**Moesin isoform X1 (LOC106567791), Salmo salar [A0A1S3LQ61]**

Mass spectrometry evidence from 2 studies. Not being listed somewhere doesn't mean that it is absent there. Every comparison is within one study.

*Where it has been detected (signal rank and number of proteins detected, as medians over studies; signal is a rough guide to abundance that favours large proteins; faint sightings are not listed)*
- blood serum; no. 270 of 440 (1 study)
- medulla oblongata; no. 4700 of 9100 (1 study)
- pituitary gland; no. 5600 of 9400 (1 study)
- optic tectum; no. 5700 of 9400 (1 study)
- cerebellum; no. 5800 of 9300 (1 study)
- telencephalon; no. 5900 of 9700 (1 study)